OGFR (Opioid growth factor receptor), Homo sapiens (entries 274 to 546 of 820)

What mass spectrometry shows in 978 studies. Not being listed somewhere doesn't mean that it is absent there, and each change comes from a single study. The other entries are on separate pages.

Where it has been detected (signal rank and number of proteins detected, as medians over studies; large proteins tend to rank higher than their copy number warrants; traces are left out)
- umbilical vein endothelial cells [rank 2200 of 5900 (3 studies, 2100 to 2900)]
- iPSC-derived retinal pigment epithelium [rank 2500 of 7600 (1 study)]
- PC-3 cells [rank 2400 of 6900 (7 studies, 1200 to 3000)]
- telencephalic organoids [rank 2200 of 5900 (1 study)]
- MDA-MB-415 cells [rank 1800 of 4000 (1 study)]
- HEK293T cells [rank 2100 of 5600 (38 studies, middle half 1800 to 2700)]
- lung adenocarcinoma cells [rank 2400 of 7100 (2 studies, 1200 to 3700)]
- endothelial colony forming cells [rank 2600 of 8300 (1 study)]
- TT cells [rank 2600 of 8100 (1 study)]
- HCCLM3 cells [rank 2200 of 5800 (1 study)]
- RPTEC/TERT1 cells [rank 1800 of 4000 (1 study)]
- NCI-H23 cells [rank 2100 of 5400 (2 studies, 1200 to 3100)]
- BT-474 cells [rank 2200 of 5800 (4 studies, 1800 to 2700)]
- skin tumor [rank 2300 of 6500 (1 study)]
- MOLT-16 cells [rank 1700 of 3400 (1 study)]
- UM-UC-3 cells [rank 1900 of 4100 (2 studies, 1500 to 2200)]
- A549 cells (Homo sapiens with Influenza B virus) [rank 2100 of 5300 (1 study)]
- colorectal adenoma [rank 2100 of 5200 (2 studies, 1900 to 2300)]
- MUTZ-3 cells [rank 1900 of 4200 (1 study)]
- dental pulp stem cells [rank 1900 of 4400 (1 study)]
- neurons [rank 2200 of 5800 (1 study)]
- cerebral organoids [rank 2400 of 6800 (5 studies, 1900 to 3400)]
- GAMG cells [rank 2500 of 7000 (2 studies, 960 to 4000)]
- diffuse intrinsic pontine glioma cells [rank 1500 of 2600 (1 study)]
- KURAMOCHI cells [rank 2100 of 5100 (1 study)]
- premotor cortex [rank 1800 of 3700 (1 study)]
- OCI cells [rank 1600 of 2900 (1 study)]
- BeWo b30 cells [rank 1900 of 4000 (1 study)]
- blood outgrowth endothelial cells [rank 2700 of 8300 (1 study)]
- SK-N-SH cells (Homo sapiens with Japanese encephalitis virus) [rank 1700 of 3200 (1 study)]
- A549 cells [rank 2400 of 6400 (25 studies, middle half 1900 to 2700)]
- H226 cells [rank 1700 of 3100 (1 study)]
- osteoblasts [rank 2500 of 7100 (1 study)]
- CD4+ CAR-T cells [rank 2100 of 5100 (1 study)]
- patient-derived glioblastoma cells [rank 1900 of 4100 (1 study)]
- JHOC-5 cells [rank 2500 of 6900 (2 studies, 2400 to 2600)]
- podocytes [rank 1600 of 2900 (1 study)]
- LOUCY cells [rank 1800 of 3600 (1 study)]
- NALM-6 cells [rank 2700 of 8100 (1 study)]
- Huh7 cells [rank 2600 of 7500 (8 studies, middle half 2400 to 2900)]
- HPB-ALL cells [rank 1700 of 3200 (1 study)]
- skin-derived mast cells [rank 1900 of 4100 (1 study)]
- breast [rank 2300 of 5900 (1 study)]
- SKOV3-IP1 cells [rank 2400 of 6300 (1 study)]
- T2 cells [rank 2100 of 4700 (1 study)]
- lentoid bodies [rank 2800 of 8700 (1 study)]
- pluripotent stem cells [rank 2300 of 5600 (1 study)]
- MelJuSo cells [rank 2100 of 5000 (2 studies, 1900 to 2400)]
- perirhinal cortex [rank 2100 of 4900 (1 study)]
- primary hepatocytes [rank 2200 of 5400 (2 studies, 2200 to 2300)]
- MFM223 and MDA-MB-231 cells [rank 2500 of 6900 (1 study)]
- RD cells [rank 2700 of 7700 (2 studies, 2200 to 3200)]
- OV231 cells [rank 2600 of 7200 (1 study)]
- iPSC-derived astrocytes [rank 2600 of 6900 (2 studies, 1900 to 3200)]
- 92-1 cells [rank 1700 of 2900 (1 study)]
- renal proximal tubular epithelial cells [rank 2700 of 7500 (1 study)]
- THP-1 macrophages (Homo sapiens with Vaccinia virus) [rank 2600 of 7200 (1 study)]
- LN-229 cells [rank 1700 of 2900 (1 study)]
- SK-MEL-147 cells [rank 2800 of 8000 (1 study)]
- CaOV3 cells [rank 2200 of 5000 (1 study)]
- HSB-2 cells [rank 1800 of 3300 (1 study)]
- microglia [rank 2600 of 7200 (1 study)]
- BJ-5ta cells [rank 2500 of 6400 (1 study)]
- double-positive cells [rank 2400 of 5800 (1 study)]
- T24 cells [rank 1700 of 3000 (3 studies, 1500 to 1700)]
- imBMEP-A cells [rank 1800 of 3500 (1 study)]
- HUVEC [rank 2500 of 6500 (5 studies, 1400 to 3000)]
- Burkitt lymphoma tumor [rank 2200 of 4900 (1 study)]
- giant cell tumor of bone cells [rank 2600 of 7000 (1 study)]
- brain microvascular endothelial cells [rank 2200 of 4900 (5 studies, 1900 to 2700)]
- glioblastoma stem cells [rank 1800 of 3400 (1 study)]
- renal proximal tubular epithelial cells (Homo sapiens with BK polyomavirus) [rank 2700 of 7500 (1 study)]
- Huh7 cells (Homo sapiens with SARS coronavirus) [rank 2500 of 6500 (1 study)]
- HPDE cells [rank 1600 of 2500 (1 study)]
- Caki-2 cells [rank 1800 of 3300 (1 study)]
- bladder cancer cell lines [rank 2200 of 4900 (1 study)]
- N/TERT keratinocytes [rank 2200 of 4700 (1 study)]
- prostate cancer organoids [rank 2700 of 7100 (1 study)]
- white matter [rank 2600 of 6900 (1 study)]
- metastatic tumor [rank 1400 of 2100 (1 study)]
- T47D cells [rank 2400 of 5600 (5 studies, 1700 to 3000)]
- bronchial epithelial cells (Homo sapiens with Severe acute respiratory syndrome coronavirus 2) [rank 2300 of 5400 (1 study)]
- OVSAHO cells [rank 2200 of 5000 (1 study)]
- HEL92.1.7 cells [rank 2400 of 5800 (1 study)]
- hepatic stellate cells [rank 2600 of 6400 (1 study)]
- vertebra [rank 2400 of 5700 (1 study)]
- DKFZ-BT66 cells [rank 2400 of 5700 (1 study)]
- HEK293 cells [rank 2600 of 6500 (40 studies, middle half 2000 to 3000)]
- hCMEC/D3 cells [rank 2400 of 5500 (2 studies, 2200 to 2600)]
- SH-SY5Y cells [rank 2800 of 7500 (13 studies, middle half 2400 to 2900)]
- PEER cells [rank 1900 of 3400 (1 study)]
- mesangial cells [rank 2700 of 6800 (1 study)]
- MIA PaCa-2 cells [rank 2500 of 6100 (8 studies, middle half 2100 to 3200)]
- peripheral blood leukocytes [rank 2100 of 4100 (1 study)]
- CHME3 cells [rank 2000 of 3800 (1 study)]
- esophagus [rank 2500 of 5900 (2 studies, 1700 to 3300)]
- pelvis [rank 2400 of 5400 (1 study)]
- SW48 cells [rank 1900 of 3400 (1 study)]
- MEL202 R625G-DEG cells [rank 2900 of 7900 (1 study)]
- AC16 cells [rank 2600 of 6500 (2 studies, 2600 to 2700)]
- DU145 cells [rank 2600 of 6200 (2 studies, 2500 to 2600)]
- hematopoietic stem cells [rank 1900 of 3500 (1 study)]
- hepatocytes [rank 2200 of 4500 (5 studies, 2100 to 2800)]
- 293T cells [rank 2900 of 7600 (1 study)]
- 293T cells (Homo sapiens with Severe acute respiratory syndrome coronavirus 2) [rank 2900 of 7600 (1 study)]
- skin [rank 2300 of 5000 (4 studies, 1900 to 3200)]
- WPMY-1 cells [rank 1800 of 3100 (1 study)]
- melanoma [rank 2800 of 7300 (3 studies, 1800 to 4100)]
- pancreatic stroma [rank 2400 of 5300 (1 study)]
- SK-N-SH cells (Homo sapiens with West Nile virus) [rank 1900 of 3200 (1 study)]
- IGROV1 cells [rank 2400 of 5200 (1 study)]
- AML cells [rank 2500 of 5800 (4 studies, 520 to 2900)]
- oral squamous cell carcinoma [rank 2200 of 4600 (1 study)]
- HFF-1 cells (Homo sapiens with Human betaherpesvirus 5) [rank 2400 of 5100 (1 study)]
- LS174T cells [rank 2300 of 4700 (2 studies, 2000 to 2600)]
- acute myeloid leukemia cells [rank 2200 of 4300 (1 study)]
- lung tumor [rank 2700 of 6600 (3 studies, 1800 to 3200)]
- ovarian tumor [rank 2900 of 7300 (3 studies, 2100 to 3300)]
- HT-1080 cells [rank 2400 of 5000 (5 studies, 1800 to 2700)]
- CA1 region of hippocampus [rank 2400 of 5300 (1 study)]
- jejunal enteroids [rank 2700 of 6700 (1 study)]
- cancer-associated fibroblasts [rank 2700 of 6700 (2 studies, 1800 to 3700)]
- SK-N-SH cells (Homo sapiens with Severe acute respiratory syndrome coronavirus 2) [rank 2300 of 4600 (1 study)]
- iPSC-derived astrocytes (Homo sapiens with JC polyomavirus) [rank 2900 of 7600 (1 study)]
- osteosarcoma cells [rank 2800 of 7100 (1 study)]
- Caki-1 cells [rank 1900 of 3400 (1 study)]
- colon [rank 2600 of 5800 (2 studies, 2400 to 2700)]
- CD8+ T cell clones [rank 1800 of 2800 (1 study)]
- UPMD2 cells [rank 1900 of 3200 (1 study)]
- pleura [rank 2500 of 5500 (1 study)]
- HFFF-TERT fibroblasts [rank 2800 of 6900 (2 studies, 2600 to 3100)]
- cortical organoids [rank 2500 of 5400 (2 studies, 2400 to 2600)]
- tumor pericytes [rank 2500 of 5600 (1 study)]
- colorectal tumor [rank 2700 of 6100 (3 studies, 2300 to 3100)]
- DLD-1 cells [rank 2300 of 4600 (7 studies, 1700 to 3700)]
- A431 cells [rank 3000 of 8000 (2 studies, 2500 to 3600)]
- K562 cells [rank 2700 of 6200 (20 studies, middle half 2600 to 2900)]
- mesenchymal stem cells [rank 2800 of 6900 (2 studies, 1800 to 3900)]
- HFFF-TERT fibroblasts (Homo sapiens with Vaccinia virus) [rank 2900 of 6900 (2 studies, 2500 to 3300)]
- HaCaT cells (Homo sapiens with Human alphaherpesvirus 1) [rank 2600 of 5800 (1 study)]
- A549 cells (Homo sapiens with Human adenovirus C serotype 5) [rank 2600 of 5600 (1 study)]
- T-REx-293 cells [rank 2900 of 7100 (2 studies)]
- HAP1 cells [rank 2800 of 6700 (10 studies, middle half 2100 to 2900)]
- brain [rank 2600 of 5700 (2 studies, 2400 to 2900)]
- endometrium [rank 2200 of 4000 (1 study)]
- Patu-T cells [rank 1800 of 2800 (1 study)]
- lung [rank 2600 of 5800 (5 studies, 1600 to 3600)]
- KM12 cells [rank 2600 of 5500 (2 studies)]
- limbal epithelial stem cells [rank 2200 of 4100 (1 study)]
- RPMI-8226 cells [rank 2700 of 6200 (2 studies, 2500 to 2900)]
- skin fibroblasts [rank 2300 of 4400 (7 studies, 1400 to 3300)]
- MDA-MB-468 cells [rank 2600 of 5600 (5 studies, 1400 to 2800)]
- Expi293F cells [rank 2000 of 3400 (1 study)]
- A549 cells (Homo sapiens with Simian adenovirus Y25 with Severe acute respiratory syndrome coronavirus 2) [rank 2800 of 6400 (1 study)]
- prostate cancer cells [rank 3200 of 8400 (2 studies, 2700 to 3700)]
- HFF-1 cells [rank 2400 of 4700 (4 studies, 2100 to 2600)]
- liver [rank 2400 of 4900 (14 studies, middle half 2400 to 2800)]
- iPSC-derived myoblasts [rank 2700 of 5700 (1 study)]
- HK-2 cells (Homo sapiens with Severe acute respiratory syndrome coronavirus 2) [rank 2300 of 4300 (1 study)]
- cholangiocytes [rank 3000 of 7500 (1 study)]
- bone marrow mesenchymal stem cells [rank 3000 of 7100 (1 study)]
- Flp-In 293 cells [rank 3100 of 7700 (1 study)]
- KARPAS-45 cells [rank 2000 of 3400 (1 study)]
- small airway [rank 1800 of 2600 (1 study)]
- BxPC-3 cells [rank 2100 of 3300 (3 studies, 1600 to 2100)]
- pancreatic stellate cells [rank 2300 of 4200 (1 study)]
- HEK293A cells [rank 2400 of 4400 (1 study)]
- peripheral blood leukemia cells [rank 2700 of 5600 (3 studies, 2000 to 2800)]
- high-grade glioma [rank 2400 of 4600 (1 study)]
- SeAx cells [rank 2100 of 3500 (1 study)]
- cardiac organoids [rank 2900 of 6600 (1 study)]
- SK-N-SH cells [rank 2100 of 3300 (1 study)]
- induced pluripotent stem cells [rank 3100 of 7800 (13 studies, middle half 2600 to 4100)]
- KMS-34 cells [rank 2400 of 4700 (1 study)]
- PC-3 and PC-3M cells [rank 1800 of 2600 (1 study)]
- adrenal gland [rank 3000 of 6900 (2 studies, 2400 to 3600)]
- 1BR3-hTERT cells [rank 3100 of 7400 (1 study)]
- SK-N-BE(2) cells (Homo sapiens with Human alphaherpesvirus 3) [rank 2700 of 5600 (1 study)]
- retinal pigment epithelium [rank 3000 of 7100 (1 study)]
- iPSC-derived macrophages [rank 2400 of 4500 (4 studies, 2100 to 2900)]
- induced hepatocytes [rank 2800 of 5900 (1 study)]
- Hep3B2.1-7 cells [rank 2900 of 6600 (1 study)]
- bronchial epithelial cells (Homo sapiens with Severe acute respiratory syndrome-related coronavirus) [rank 2700 of 5400 (1 study)]
- KGN cells [rank 2400 of 4600 (2 studies, 2200 to 2700)]
- A549-ACE2 cells (Homo sapiens with Severe acute respiratory syndrome coronavirus 2) [rank 2800 of 5700 (3 studies, 2700 to 3100)]
- endothelial cells [rank 2400 of 4300 (1 study)]
- embryonic stem cells [rank 3300 of 8100 (4 studies, 2500 to 3700)]
- HPNE cells [rank 2600 of 4900 (1 study)]
- urothelial cells (Homo sapiens with BK polyomavirus) [rank 3200 of 7500 (1 study)]
- KCNR cells [rank 3400 of 8700 (1 study)]
- urothelial cells [rank 3200 of 7500 (1 study)]
- AMO-1 cells [rank 2700 of 5300 (1 study)]
- H4 neuroglioma cells [rank 2200 of 3500 (1 study)]
- hippocampus [rank 2600 of 4700 (2 studies, 2500 to 2600)]
- medulloblastoma [rank 3300 of 7700 (2 studies, 3200 to 3400)]
- bronchial epithelial cells [rank 2800 of 5500 (1 study)]
- BE(2)-C cells [rank 3200 of 7400 (1 study)]
- glioblastoma tumor [rank 2100 of 3100 (1 study)]
- medulloblastoma tumor [rank 3400 of 8300 (1 study)]
- AC16 cells (Homo sapiens with Severe acute respiratory syndrome coronavirus 2) [rank 2500 of 4400 (1 study)]
- SW1463 cells [rank 3500 of 8600 (1 study)]
- HSC-6 cells [rank 2100 of 3200 (1 study)]
- HGEK-16 gingival keratinocytes (Homo sapiens with Aggregatibacter aphrophilus) [rank 2200 of 3300 (1 study)]
- neuroblastoma cells [rank 2300 of 3800 (1 study)]
- fibroblasts (Homo sapiens with human cytomegalovirus) [rank 3100 of 6600 (1 study)]
- HGEK-16 gingival keratinocytes (Homo sapiens with Aggregatibacter actinomycetemcomitans) [rank 2200 of 3300 (1 study)]
- entorhinal cortex [rank 2600 of 4800 (1 study)]
- RPE1 cells [rank 2700 of 5100 (2 studies, 2300 to 3100)]
- lung microvascular endothelial cells [rank 2600 of 4600 (1 study)]
- Mast97 cells [rank 3600 of 8700 (1 study)]
- kidney tubular epithelial cells [rank 3700 of 9200 (1 study)]
- colon organoids [rank 3300 of 7500 (1 study)]
- K029A cells [rank 3100 of 6600 (1 study)]
- nasal epithelium ALI culture (Homo sapiens with Severe acute respiratory syndrome coronavirus 2) [rank 2500 of 4300 (1 study)]
- LNCaP cells [rank 3000 of 6100 (6 studies, 1500 to 4000)]
- iPSC-derived neurons [rank 3200 of 6900 (5 studies, 1900 to 4400)]
- HCC1937 cells [rank 2500 of 4100 (1 study)]
- dermal lymphatic endothelial cells [rank 2600 of 4600 (1 study)]
- LNCaP AI cells [rank 3200 of 6700 (1 study)]
- iPSC-derived cardiomyocytes [rank 3100 of 6500 (3 studies, 2600 to 4000)]
- SK-N-BE(2)-C cells [rank 2700 of 4700 (1 study)]
- NCI-H1650 cells [rank 2200 of 3300 (1 study)]
- HGEK-16 gingival keratinocytes (Homo sapiens with Aggregatibacter aphrophilus with Aggregatibacter actinomycetemcomitans) [rank 2200 of 3300 (1 study)]
- dermal fibroblasts [rank 3000 of 5800 (7 studies, 1400 to 3700)]
- SK-N-BE(2) cells [rank 3200 of 6600 (2 studies, 3000 to 3300)]
- Ewing sarcoma cells [rank 3300 of 7300 (1 study)]
- dentate gyrus [rank 2700 of 4900 (1 study)]
- NIH:OVCAR-3 cells [rank 2700 of 4900 (1 study)]
- nasal epithelium ALI culture [rank 2600 of 4300 (1 study)]
- SCC-25 cells [rank 2200 of 3300 (1 study)]
- ACHN cells [rank 2300 of 3400 (1 study)]
- A549-ACE2 cells [rank 3000 of 5700 (3 studies, 2900 to 3200)]
- MKL-1 cells (Homo sapiens with Merkel cell polyomavirus) [rank 2500 of 3900 (1 study)]
- honeycomb cyst airway [rank 2300 of 3500 (1 study)]
- HEL cells [rank 2900 of 5500 (1 study)]
- iPSC-derived midbrain progenitor cells [rank 3200 of 6700 (1 study)]
- synovial membrane [rank 3300 of 7000 (1 study)]
- WaGa cells (Homo sapiens with Merkel cell polyomavirus) [rank 2600 of 4200 (1 study)]
- midbrain organoids [rank 3100 of 6300 (1 study)]
- anterior lens capsule [rank 2900 of 5500 (1 study)]
- pancreas [rank 3100 of 6200 (3 studies, 2300 to 4200)]
- occipital cortex [rank 2500 of 3800 (1 study)]
- skull [rank 2800 of 5100 (1 study)]
- iPSC-derived neural cells [rank 3600 of 8300 (1 study)]
- hTERT RPE-1 cells [rank 3400 of 7100 (3 studies, 2300 to 3700)]
- ECRF24 cells [rank 2300 of 3300 (1 study)]
- kidney cortex [rank 3100 of 6200 (1 study)]
- ChiPS4 cells [rank 2500 of 3900 (1 study)]
- colon goblet cells [rank 3300 of 6800 (1 study)]
- olfactory mucosa [rank 2300 of 3300 (1 study)]
- WM239A cells [rank 3400 of 7200 (1 study)]
- ES-2 cells [rank 2800 of 4800 (1 study)]
- Merkel cell carcinoma xenograft tumor (Homo sapiens with Mus musculus) [rank 4200 of 11000 (1 study)]
- peripheral blood AML blasts [rank 3000 of 5500 (1 study)]
- PeTa cells [rank 2500 of 3700 (1 study)]
- vertebra bone marrow [rank 3000 of 5400 (1 study)]
- NT2-D1 cells [rank 2800 of 4800 (1 study)]
- A549-ACE2 cells (Homo sapiens with Severe acute respiratory syndrome-related coronavirus) [rank 3100 of 5700 (1 study)]
- fibroblasts (Homo sapiens with Murine respirovirus) [rank 3500 of 7300 (1 study)]
- rectal cancer [rank 2600 of 4000 (1 study)]
- HFFF-TERT fibroblasts (Homo sapiens with Human betaherpesvirus 5) [rank 3500 of 7000 (2 studies, 3400 to 3500)]
- exocrine pancreas parenchyma [rank 3200 of 5900 (1 study)]
- intestinal organoid monolayers (Homo sapiens with microbial community) [rank 3300 of 6300 (1 study)]
- granulosa cells [rank 3100 of 5700 (1 study)]
- prefrontal cortex [rank 3800 of 8500 (1 study)]
- subcutaneous adipose tissue [rank 2600 of 3900 (1 study)]
- SK-HEP-1 cells [rank 2500 of 3600 (1 study)]
- HFFF2 cells [rank 3400 of 6700 (1 study)]
- enteroids [rank 3300 of 6300 (1 study)]
- fibroblasts [rank 3600 of 7000 (4 studies, 3000 to 4300)]
- mammary epithelial and breast cancer cell lines [rank 2800 of 4300 (1 study)]
- neural stem cells [rank 3900 of 8400 (2 studies, 3300 to 4500)]
- ARPE-19 cells [rank 3500 of 6600 (2 studies, 3200 to 3800)]